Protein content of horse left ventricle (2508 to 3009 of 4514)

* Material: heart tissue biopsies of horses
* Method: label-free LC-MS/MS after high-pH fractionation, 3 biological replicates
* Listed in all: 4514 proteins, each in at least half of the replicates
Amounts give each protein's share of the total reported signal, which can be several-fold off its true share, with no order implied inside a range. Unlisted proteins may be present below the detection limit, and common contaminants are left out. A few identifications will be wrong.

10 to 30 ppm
AARS2 (alanyl-tRNA synthetase 2, mitochondrial); ABI1 (abl-interactor 1); ABLIM2 (actin binding LIM protein family, member 2); ABRAXAS2 (family with sequence similarity 175, member B); ACBD5 (acyl-CoA binding domain containing 5); ACIN1 (apoptotic chromatin condensation inducer 1); ACOX3 (acyl-CoA oxidase 3, pristanoyl); ACSS2 (acyl-CoA synthetase short-chain family member 2).
ACTL6A (actin-like 6A); ADCY6 (adenylate cyclase 6); AGO1 (argonaute RISC catalytic component 1); AGPAT3 (1-acylglycerol-3-phosphate O-acyltransferase 3); ALPK2 (alpha-kinase 2); ANKRD13A (ankyrin repeat domain 13A); ANKS1A (ankyrin repeat and sterile alpha motif domain containing 1A); ANTXR2 (anthrax toxin receptor 2).
AOC3 (Amine oxidase); AP1M1 (adaptor-related protein complex 1, mu 1 subunit); AP3M1 (adaptor-related protein complex 3, mu 1 subunit); APIP (APAF1 interacting protein); ARFGAP3 (ADP-ribosylation factor GTPase activating protein 3); ARHGAP35 (Rho GTPase activating protein 35); ARHGEF37 (Rho guanine nucleotide exchange factor (GEF) 37); ARMC10 (armadillo repeat containing 10).
ARPC1B (actin related protein 2/3 complex, subunit 1B, 41kDa); ARSB (arylsulfatase B); ASB11 (ankyrin repeat and SOCS box containing 11, E3 ubiquitin protein ligase); ASB14 (ankyrin repeat and SOCS box containing 14); ATE1 (arginyltransferase 1); ATG3 (autophagy related 3); ATG7 (autophagy related 7); ATL3 (atlastin GTPase 3).
ATP2B1 (Uncharacterized protein); ATP6AP1 (ATPase, H+ transporting, lysosomal accessory protein 1); ATP6V0D1 (ATPase, H+ transporting, lysosomal 38kDa, V0 subunit d1); ATP6V1C1 (Uncharacterized protein); ATP6V1G1 (ATPase, H+ transporting, lysosomal 13kDa, V1 subunit G1); ATPAF1 (ATP synthase mitochondrial F1 complex assembly factor 1); AUP1 (ancient ubiquitous protein 1); BABAM2 (brain and reproductive organ-expressed (TNFRSF1A modulator)).
BAD (BCL2-associated agonist of cell death); BAG5 (BAG family molecular chaperone regulator-like protein); BASP1 (brain abundant, membrane attached signal protein 1); BCLAF1 (BCL2-associated transcription factor 1); BICD2 (bicaudal D homolog 2 (Drosophila)); BID (BH3 interacting domain death agonist); BIRC6 (baculoviral IAP repeat containing 6); BLVRA (Biliverdin reductase A-like protein).
BROX (BRO1 domain and CAAX motif containing); C11orf58 (chromosome 11 open reading frame 58); C15orf52 (chromosome 15 open reading frame 52); C19orf52 (chromosome 19 open reading frame 52); C1orf198 (chromosome 1 open reading frame 198); C5orf51 (chromosome 5 open reading frame 51); C6orf136 (chromosome 6 open reading frame 136); C8A (complement component 8, alpha polypeptide).
CALCOCO2 (calcium binding and coiled-coil domain 2); CAMK1 (calcium/calmodulin-dependent protein kinase I); CAMLG (calcium modulating ligand); CARM1 (coactivator-associated arginine methyltransferase 1); CARNS1 (carnosine synthase 1); CBWD1 (Uncharacterized protein); CBX3 (chromobox homolog 3); CC2D1A (coiled-coil and C2 domain containing 1A).
CC2D1B (coiled-coil and C2 domain containing 1B); CCAR1 (cell division cycle and apoptosis regulator 1); CCDC6 (coiled-coil domain containing 6); CCDC90A (mitochondrial calcium uniporter regulator 1); CCDC91 (coiled-coil domain containing 91); CCPG1 (cell cycle progression 1); CD109 (CD109 molecule); CD38 (CD38 molecule).
CD81 (CD81 molecule); CDC123 (Cell division cycle protein 123-like protein-like protein); CDC42BPA (CDC42 binding protein kinase alpha (DMPK-like)); CDC42BPB (CDC42 binding protein kinase beta (DMPK-like)); CDC5L (cell division cycle 5-like); CDH5 (cadherin 5, type 2 (vascular endothelium)); CDIPT (CDP-diacylglycerol--inositol 3-phosphatidyltransferase); CDK4 (cyclin-dependent kinase 4).
CDS2 (CDP-diacylglycerol synthase (phosphatidate cytidylyltransferase) 2); CELF1 (CUGBP, Elav-like family member 1); CFAP36 (cilia and flagella associated protein 36); CHAMP1 (chromosome alignment maintaining phosphoprotein 1); CHCHD6 (coiled-coil-helix-coiled-coil-helix domain containing 6); CHCHD7 (coiled-coil-helix-coiled-coil-helix domain containing 7); CHMP2A (charged multivesicular body protein 2A); CHMP7 (charged multivesicular body protein 7).
CHORDC1 (cysteine and histidine-rich domain (CHORD) containing 1); CHTOP (chromatin target of PRMT1); CMAS (cytidine monophosphate N-acetylneuraminic acid synthetase); CMC1 (C-x(9)-C motif containing 1); CNBP (CCHC-type zinc finger, nucleic acid binding protein); COBLL1 (cordon-bleu WH2 repeat protein-like 1); COL12A1 (collagen, type XII, alpha 1); COLGALT1 (collagen beta(1-O)galactosyltransferase 1).
COMMD1 (copper metabolism (Murr1) domain containing 1); COMMD2 (COMM domain containing 2); COMMD5 (COMM domain containing 5); COMMD9 (COMM domain containing 9); COPS7B (COP9 signalosome subunit 7B); CORO6 (coronin 6); COTL1 (coactosin-like F-actin binding protein 1); COX15 (cytochrome c oxidase assembly homolog 15 (yeast)).
CPD (carboxypeptidase D); CPVL (carboxypeptidase, vitellogenic-like); CTSA (cathepsin A); CTSZ (cathepsin Z); DAZAP1 (DAZ associated protein 1); DCAF11 (Uncharacterized protein); DCAKD (dephospho-CoA kinase domain containing); DCTD (dCMP deaminase).
DCUN1D1 (DCN1, defective in cullin neddylation 1, domain containing 1); DDX23 (DEAD (Asp-Glu-Ala-Asp) box polypeptide 23); DDX42 (DEAD (Asp-Glu-Ala-Asp) box helicase 42); DENND5B (DENN/MADD domain containing 5B); DERA (deoxyribose-phosphate aldolase (putative)); DIP2B (DIP2 disco-interacting protein 2 homolog B (Drosophila)); DIP2C (DIP2 disco-interacting protein 2 homolog C (Drosophila)); DKC1 (dyskeratosis congenita 1, dyskerin).
DNAJB11 (DnaJ (Hsp40) homolog, subfamily B, member 11); DNAJB12 (DnaJ (Hsp40) homolog, subfamily B, member 12); DNAJC10 (DnaJ (Hsp40) homolog, subfamily C, member 10); DNAJC2 (DnaJ (Hsp40) homolog, subfamily C, member 2); DNAJC28 (Equus caballus DnaJ (Hsp40) homolog, subfamily C, member 28 (DNAJC28), mRNA.); DNAJC7 (DnaJ (Hsp40) homolog, subfamily C, member 7); DPY30 (dpy-30 homolog (C. elegans)); DRG2 (developmentally regulated GTP binding protein 2).
DSC2 (desmocollin 2); DUSP23 (dual specificity phosphatase 23); EARS2 (glutamyl-tRNA synthetase 2, mitochondrial); EEFSEC (eukaryotic elongation factor, selenocysteine-tRNA-specific); EFL1 (elongation factor Tu GTP binding domain containing 1); EGFLAM (EGF-like, fibronectin type III and laminin G domains); EIF2B2 (eukaryotic translation initiation factor 2B, subunit 2 beta, 39kDa); EIF2B4 (eukaryotic translation initiation factor 2B, subunit 4 delta, 67kDa).
EIF3K (eukaryotic translation initiation factor 3, subunit K); EIF6 (Eukaryotic translation initiation factor 6); EMC4 (ER membrane protein complex subunit 4); ENAH (enabled homolog (Drosophila)); ENPP3 (ectonucleotide pyrophosphatase/phosphodiesterase 3); ENSECAG00000000612 (Uncharacterized protein); ENSECAG00000003847 (Purine nucleoside phosphorylase); ENSECAG00000004121 (Uncharacterized protein).
ENSECAG00000007830; ENSECAG00000007853 (Uncharacterized protein); ENSECAG00000008171 (Histone H2B); ENSECAG00000009005 (Uncharacterized protein); ENSECAG00000011095 (Eukaryotic translation elongation factor epsilon-1-like protein); ENSECAG00000011118 (Glutamyl-tRNA(Gln) amidotransferase subunit C, mitochondrial); ENSECAG00000011784 (Uncharacterized protein); ENSECAG00000012571 (Uncharacterized protein).
ENSECAG00000016052 (Uncharacterized protein); ENSECAG00000016358 (Uncharacterized protein); ENSECAG00000017750 (RAB guanine nucleotide exchange factor (GEF) 1); ENSECAG00000017935 (Oxysterol-binding protein); ENSECAG00000019484 (Uncharacterized protein); ENSECAG00000023388 (Uncharacterized protein); EPDR1 (ependymin related 1); EPS15 (epidermal growth factor receptor pathway substrate 15).
ERAP1 (endoplasmic reticulum aminopeptidase 1); ERBIN (erbb2 interacting protein); ERGIC1 (endoplasmic reticulum-golgi intermediate compartment (ERGIC) 1); EVL (Enah/Vasp-like); EXOC3 (exocyst complex component 3); EXOC7 (exocyst complex component 7); EXOC8 (Equus caballus exocyst complex component 8 (EXOC8), mRNA.); F11R (F11 receptor).
F12 (coagulation factor XII (Hageman factor)); FAF1 (Fas (TNFRSF6) associated factor 1); FAM172A (family with sequence similarity 172, member A); FAM177A1 (family with sequence similarity 177, member A1); FAM26F (family with sequence similarity 26, member F); FAM45A (family with sequence similarity 45, member A); FAM49B (family with sequence similarity 49, member B); FAM98B (family with sequence similarity 98, member B).
FARS2 (phenylalanyl-tRNA synthetase 2, mitochondrial); FBXL4 (F-box and leucine-rich repeat protein 4); FDX2 (ferredoxin 1-like); FDXR (ferredoxin reductase); FMC1 (chromosome 7 open reading frame 55); FNTA (Uncharacterized protein); GABARAPL1 (GABA(A) receptor-associated protein like 1); GADD45GIP1 (growth arrest and DNA-damage-inducible, gamma interacting protein 1).
GBA (glucosidase, beta, acid); GBA2 (glucosidase, beta (bile acid) 2); GBP2 (guanylate binding protein 2, interferon-inducible); GCLC (glutamate-cysteine ligase, catalytic subunit); GDE1 (glycerophosphodiester phosphodiesterase 1); GEMIN5 (gem (nuclear organelle) associated protein 5); GFER (growth factor, augmenter of liver regeneration); GGA1 (golgi-associated, gamma adaptin ear containing, ARF binding protein 1).
GGA3 (golgi-associated, gamma adaptin ear containing, ARF binding protein 3); GGCT (gamma-glutamylcyclotransferase); GIT2 (G protein-coupled receptor kinase interacting ArfGAP 2); GLIPR2 (GLI pathogenesis-related 2); GLYCTK (glycerate kinase); GMPPA (GDP-mannose pyrophosphorylase A); GNPDA1 (glucosamine-6-phosphate deaminase 1); GNPNAT1 (glucosamine-phosphate N-acetyltransferase 1).
GNS (glucosamine (N-acetyl)-6-sulfatase); GOLIM4 (golgi integral membrane protein 4); GOPC (golgi-associated PDZ and coiled-coil motif containing); GPX7 (glutathione peroxidase 7); GSDMD (gasdermin D); GSK3B (glycogen synthase kinase 3 beta); GTPBP10 (GTP-binding protein 10 (putative)); GUCY1A2 (guanylate cyclase 1, soluble, alpha 2).
HABP4 (hyaluronan binding protein 4); HACD3 (protein tyrosine phosphatase-like A domain containing 1); HACL1 (2-hydroxyacyl-CoA lyase 1); HAX1 (HCLS1-associated protein X-1-like protein); HIGD1A (HIG1 domain family member 1A-like protein); HINT3 (histidine triad nucleotide binding protein 3); HMGCS1 (3-hydroxy-3-methylglutaryl-CoA synthase 1 (soluble)); HMGN1 (high mobility group nucleosome binding domain 1).
HPCAL1 (hippocalcin-like 1); HSBP1 (heat shock factor binding protein 1); HSPBP1 (HSPA (heat shock 70kDa) binding protein, cytoplasmic cochaperone 1); HTATIP2 (HIV-1 Tat interactive protein 2, 30kDa); HYPK (huntingtin interacting protein K); ICAM2 (intercellular adhesion molecule 2); IDO1 (indoleamine 2,3-dioxygenase 1); ILKAP (integrin-linked kinase-associated serine/threonine phosphatase).
ITGB1BP2 (integrin beta 1 binding protein (melusin) 2); KDELC2 (KDEL (Lys-Asp-Glu-Leu) containing 2); KIAA1161; KPNA3 (karyopherin alpha 3 (importin alpha 4)); LAMTOR2 (late endosomal/lysosomal adaptor, MAPK and MTOR activator 2); LANCL1 (LanC lantibiotic synthetase component C-like 1 (bacterial)); LANCL2 (LanC lantibiotic synthetase component C-like 2 (bacterial)); LGMN (legumain).
LIMS2 (LIM and senescent cell antigen-like domains 2); LMAN2L (lectin, mannose-binding 2-like); LMNB1 (lamin B1); LPL (Uncharacterized protein); LRIG1 (leucine-rich repeats and immunoglobulin-like domains 1); LRRC1 (leucine rich repeat containing 1); LRRC57 (leucine rich repeat containing 57); LSM14A (LSM14A, SCD6 homolog A (S. cerevisiae)).
LSM6 (LSM6 homolog, U6 small nuclear RNA associated (S. cerevisiae)); LTBP4 (latent transforming growth factor beta binding protein 4); LUC7L2 (Uncharacterized protein); MAGT1 (magnesium transporter 1); MAIP1 (chromosome 2 open reading frame 47); MAN2B1 (Uncharacterized protein); MAPK9 (mitogen-activated protein kinase 9); MBLAC2 (metallo-beta-lactamase domain containing 2).
MCU (mitochondrial calcium uniporter); METTL17 (methyltransferase like 17); MFAP2 (microfibrillar-associated protein 2); MICALL1 (MICAL-like 1); MIGA2 (family with sequence similarity 73, member B); MINPP1 (multiple inositol-polyphosphate phosphatase 1); MMAA (methylmalonic aciduria (cobalamin deficiency) cblA type); MOB4 (HSPE1-MOB4 readthrough).
MOGAT1 (monoacylglycerol O-acyltransferase 1); MPDU1 (mannose-P-dolichol utilization defect 1); MRAS (muscle RAS oncogene homolog); MRPL10 (mitochondrial ribosomal protein L10); MRPL45 (mitochondrial ribosomal protein L45); MRPL55 (mitochondrial ribosomal protein L55); MRPL58 (immature colon carcinoma transcript 1); MRPS30 (mitochondrial ribosomal protein S30).
MT-CYB (Cytochrome b); MTFP1 (mitochondrial fission process 1); MTMR6 (myotubularin related protein 6); MVD (mevalonate (diphospho) decarboxylase); MYBBP1A (MYB binding protein (P160) 1a); MYDGF (chromosome 19 open reading frame 10); MYL12A (myosin, light chain 12A, regulatory, non-sarcomeric); NAA25 (N(alpha)-acetyltransferase 25, NatB auxiliary subunit).
NAGA (N-acetylgalactosaminidase, alpha-); NARFL (nuclear prelamin A recognition factor-like); NCK1 (NCK adaptor protein 1); NECTIN2 (poliovirus receptor-related 2 (herpesvirus entry mediator B)); NELFB (negative elongation factor complex member B); NFIB (nuclear factor I/B); NFKB1 (nuclear factor of kappa light polypeptide gene enhancer in B-cells 1); NOP58 (NOP58 ribonucleoprotein).
NPC2 (Niemann-Pick disease, type C2); NPTN (neuroplastin); NRIP2 (nuclear receptor interacting protein 2); NT5C2 (5-nucleotidase, cytosolic II); NUBP2 (nucleotide binding protein 2); NUDT14 (nudix (nucleoside diphosphate linked moiety X)-type motif 14); NUDT4 (nudix (nucleoside diphosphate linked moiety X)-type motif 4); NUP54 (nucleoporin 54kDa).
NUP93 (nucleoporin 93kDa); OSBPL1A (oxysterol binding protein-like 1A); OSGEP (O-sialoglycoprotein endopeptidase); OSTF1 (osteoclast stimulating factor 1); PAK1 (p21 protein (Cdc42/Rac)-activated kinase 1); PALLD (palladin, cytoskeletal associated protein); PBDC1 (polysaccharide biosynthesis domain containing 1); PBLD (phenazine biosynthesis-like protein domain containing).
PBXIP1 (pre-B-cell leukemia homeobox interacting protein 1); PCDH17 (protocadherin 17); PDCD10 (programmed cell death 10); PDCD4 (programmed cell death 4 (neoplastic transformation inhibitor)); PDE12 (phosphodiesterase 12); PDK4 (pyruvate dehydrogenase kinase, isozyme 4); PDXDC1 (pyridoxal-dependent decarboxylase domain containing 1); PET100 (PET100 homolog (S. cerevisiae)).
PEX14 (peroxisomal biogenesis factor 14); PI16 (peptidase inhibitor 16); PI4K2A (phosphatidylinositol 4-kinase type 2 alpha); PISD (phosphatidylserine decarboxylase); PITPNM1 (phosphatidylinositol transfer protein, membrane-associated 1); PLBD1 (phospholipase B domain containing 1); PLCB4 (phospholipase C, beta 4); PLCD1 (phospholipase C, delta 1).
PLCG1 (phospholipase C, gamma 1); PLD3 (phospholipase D family, member 3); PLEKHA2 (pleckstrin homology domain containing, family A (phosphoinositide binding specific) member 2); PLPP7 (phosphatidic acid phosphatase type 2 domain containing 3); PLXDC2 (plexin domain containing 2); PON1 (paraoxonase 1); PPAT (phosphoribosyl pyrophosphate amidotransferase); PPIH (peptidylprolyl isomerase H (cyclophilin H)).
PPP1R14A (protein phosphatase 1, regulatory (inhibitor) subunit 14A); PPP2R5E (protein phosphatase 2, regulatory subunit B, epsilon isoform); PPP3CB (protein phosphatase 3, catalytic subunit, beta isozyme); PRKAG1 (Equus caballus protein kinase, AMP-activated, gamma 1 non-catalytic subunit (PRKAG1), mRNA.); PRNP (Equus caballus prion protein (PRNP), mRNA.); PRODH (Uncharacterized protein); PRPSAP1 (phosphoribosyl pyrophosphate synthetase-associated protein 1); PRPSAP2 (phosphoribosyl pyrophosphate synthetase-associated protein 2).
PRRC2A (proline-rich coiled-coil 2A); PSMB8 (proteasome (prosome, macropain) subunit, beta type, 8); PTGR1 (prostaglandin reductase 1); PTGS1 (Equus caballus prostaglandin-endoperoxide synthase 1 (prostaglandin G/H synthase and cyclooxygenase) (PTGS1), mRNA.); PTP4A2 (protein tyrosine phosphatase type IVA, member 2); PTPRK (protein tyrosine phosphatase, receptor type, K); PUDP (haloacid dehalogenase-like hydrolase domain containing 1); PYCR3 (pyrroline-5-carboxylate reductase-like).
RAB24 (RAB24, member RAS oncogene family); RAB5C (RAB5C, member RAS oncogene family); RAB8A (RAB8A, member RAS oncogene family); RAB9A (Ras-related protein Rab-9A-like protein); RANBP3 (RAN binding protein 3); RANGAP1 (Ran GTPase activating protein 1); RASIP1 (Ras interacting protein 1); RBBP4 (retinoblastoma binding protein 4).
RBM25 (RNA binding motif protein 25); RBM38 (RNA binding motif protein 38); RBM39 (RNA binding motif protein 39); RBM4 (RNA binding motif protein 4); RBM8A (RNA binding motif protein 8A); RBX1 (ring-box 1, E3 ubiquitin protein ligase); RCN3 (reticulocalbin 3, EF-hand calcium binding domain); RCSD1 (RCSD domain containing 1).
RER1 (retention in endoplasmic reticulum sorting receptor 1); RHOB (ras homolog family member B); RILPL1 (Rab interacting lysosomal protein-like 1); RMND1 (required for meiotic nuclear division 1 homolog (S. cerevisiae)); RPAP3 (RNA polymerase II associated protein 3); RPRD1B (regulation of nuclear pre-mRNA domain containing 1B); RRM1 (ribonucleotide reductase M1); RYR1 (ryanodine receptor 1 (skeletal)).
S100A16 (S100 calcium binding protein A16); S100B (S100 calcium binding protein B); SARAF (store-operated calcium entry-associated regulatory factor); SCARA5 (scavenger receptor class A, member 5); SCO2 (SCO2 cytochrome c oxidase assembly protein); SCRIB (scribbled planar cell polarity protein); SDCBP (syndecan binding protein (syntenin)); SEC16A (SEC16 homolog A (S. cerevisiae)).
SELENOO (Uncharacterized protein); SETD3 (SET domain containing 3); SF3B3 (splicing factor 3b, subunit 3, 130kDa); SFXN3 (sideroflexin 3); SGCE (sarcoglycan, epsilon); SH3GL1 (SH3-domain GRB2-like 1); SH3PXD2B (SH3 and PX domains 2B); SHMT1 (serine hydroxymethyltransferase 1 (soluble)).
SLC20A2 (solute carrier family 20 (phosphate transporter), member 2); SLC25A19 (solute carrier family 25 (mitochondrial thiamine pyrophosphate carrier), member 19); SLC25A21 (solute carrier family 25 (mitochondrial oxoadipate carrier), member 21); SLC25A46 (solute carrier family 25, member 46); SLC29A1 (solute carrier family 29 (equilibrative nucleoside transporter), member 1); SLC37A4 (solute carrier family 37 (glucose-6-phosphate transporter), member 4); SMAD4 (Uncharacterized protein); SMPDL3B (sphingomyelin phosphodiesterase, acid-like 3B).
SMYD5 (SMYD family member 5); SNRNP70 (Uncharacterized protein); SNRPA1 (small nuclear ribonucleoprotein polypeptide A); SNRPF (small nuclear ribonucleoprotein polypeptide F); SNRPG (small nuclear ribonucleoprotein polypeptide G); SNRPN (small nuclear ribonucleoprotein polypeptide N); SNX13 (sorting nexin 13); SNX18 (sorting nexin 18).
SNX4 (sorting nexin 4); SPCS3 (signal peptidase complex subunit 3 homolog (S. cerevisiae)); SPR (sepiapterin reductase (7,8-dihydrobiopterin:NADP+ oxidoreductase)); STK11 (serine/threonine kinase 11); STT3A (STT3A, subunit of the oligosaccharyltransferase complex (catalytic)); STT3B (STT3B, subunit of the oligosaccharyltransferase complex (catalytic)); STX12 (syntaxin 12); STX18 (syntaxin 18).
SUGP2 (SURP and G patch domain containing 2); SULF2 (sulfatase 2); SUMO1 (small ubiquitin-like modifier 1); SUN2 (Sad1 and UNC84 domain containing 2); SYAP1 (synapse associated protein 1); SYNPO2 (synaptopodin 2); TAB1 (TGF-beta activated kinase 1/MAP3K7 binding protein 1); TARSL2 (threonyl-tRNA synthetase-like 2).
TBC1D4 (TBC1 domain family, member 4); TBCE (tubulin folding cofactor E); TBCEL (tubulin folding cofactor E-like); TCEA1 (transcription elongation factor A (SII), 1); TECR (trans-2,3-enoyl-CoA reductase); TEFM (transcription elongation factor, mitochondrial); THEM4 (thioesterase superfamily member 4); TM6SF1 (transmembrane 6 superfamily member 1).
TMCO1 (Uncharacterized protein); TMED1 (transmembrane emp24 protein transport domain containing 1); TMED7 (transmembrane emp24 domain-containing protein 7 precursor); TMED8 (transmembrane emp24 protein transport domain containing 8); TMEM223 (transmembrane protein 223); TMEM30A (transmembrane protein 30A); TMEM40 (transmembrane protein 40); TMEM65 (transmembrane protein 65).
TMF1 (TATA element modulatory factor 1); TNIK (TRAF2 and NCK interacting kinase); TNIP1 (TNFAIP3 interacting protein 1); TNKS1BP1 (Uncharacterized protein); TNS2 (tensin like C1 domain containing phosphatase (tensin 2)); TNS3 (tensin 3); TPD52 (tumor protein D52); TRA2B (transformer 2 beta homolog (Drosophila)).
TRAPPC6B (trafficking protein particle complex 6B); TRAPPC8 (trafficking protein particle complex 8); TRIP11 (thyroid hormone receptor interactor 11); TRMT10C (tRNA methyltransferase 10 homolog C (S. cerevisiae)); TTR (transthyretin); TXNDC9 (thioredoxin domain containing 9); U2AF1 (Uncharacterized protein); UAP1 (UDP-N-acetylglucosamine pyrophosphorylase 1).
UAP1L1 (UDP-N-acetylglucosamine pyrophosphorylase 1 like 1); UBA2 (ubiquitin-like modifier activating enzyme 2); UBAP2 (ubiquitin associated protein 2); UBE2O (ubiquitin-conjugating enzyme E2O); UBE2Z (ubiquitin-conjugating enzyme E2Z); UBE3C (ubiquitin protein ligase E3C); UBE4A (ubiquitination factor E4A); UBL5 (ubiquitin-like 5).
UBR3 (ubiquitin protein ligase E3 component n-recognin 3 (putative)); UGDH (UDP-glucose 6-dehydrogenase); UNG (uracil-DNA glycosylase); UROS (uroporphyrinogen III synthase); VARS2 (valyl-tRNA synthetase 2, mitochondrial); VPS33A (Uncharacterized protein); VPS37C (vacuolar protein sorting 37 homolog C (S. cerevisiae)); VPS45 (vacuolar protein sorting 45 homolog (S. cerevisiae)).
WASF2 (WAS protein family, member 2); XPO7 (exportin 7); XRCC6 (X-ray repair complementing defective repair in Chinese hamster cells 6); YAP1 (Yes-associated protein 1); YES1 (YES proto-oncogene 1, Src family tyrosine kinase); YME1L1 (YME1-like 1 ATPase); ZC3H14 (zinc finger CCCH-type containing 14); ZFYVE16 (zinc finger, FYVE domain containing 16).
ZFYVE19 (zinc finger, FYVE domain containing 19).

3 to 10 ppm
ACOX2 (acyl-CoA oxidase 2, branched chain); ARHGEF12 (Rho guanine nucleotide exchange factor (GEF) 12); ARL2 (Uncharacterized protein); CDKN2C (cyclin-dependent kinase inhibitor 2C (p18, inhibits CDK4)); CHD4 (chromodomain helicase DNA binding protein 4); CHGB (chromogranin B (secretogranin 1)); CHMP1B (charged multivesicular body protein 1B); DCAF7 (DDB1 and CUL4 associated factor 7); DNAJC5 (DnaJ (Hsp40) homolog, subfamily C, member 5); DUT (deoxyuridine triphosphatase); ENSECAG00000009052 (Uncharacterized protein); ENSECAG00000021671 (Uncharacterized protein); FBL (fibrillarin); FGL2 (fibrinogen-like 2); FKBP15 (FK506 binding protein 15, 133kDa); GIT1 (G protein-coupled receptor kinase interacting ArfGAP 1); GMDS (GDP-mannose 4,6-dehydratase); GPCPD1 (glycerophosphocholine phosphodiesterase GDE1 homolog (S. cerevisiae)); HMGN4 (high mobility group nucleosomal binding domain 4); HSF1 (heat shock transcription factor 1); MOCS1 (molybdenum cofactor synthesis 1); MTO1 (mitochondrial tRNA translation optimization 1); PARL (presenilin associated, rhomboid-like); PGM2L1 (phosphoglucomutase 2-like 1); PPM1L (protein phosphatase, Mg2+/Mn2+ dependent, 1L); RAB35 (RAB35, member RAS oncogene family); RHEB (Ras homolog enriched in brain).
RWDD1 (RWD domain-containing protein 1-like protein); SNX16 (sorting nexin 16); TAX1BP1 (Uncharacterized protein); TBC1D15 (TBC1 domain family, member 15); TDRD3 (tudor domain containing 3); THUMPD1 (THUMP domain containing 1); TNFAIP8L3 (tumor necrosis factor, alpha-induced protein 8-like 3); TSSC1 (tumor suppressing subtransferable candidate 1); UQCC3 (ubiquinol-cytochrome c reductase complex assembly factor 3); ZPR1 (ZPR1 zinc finger).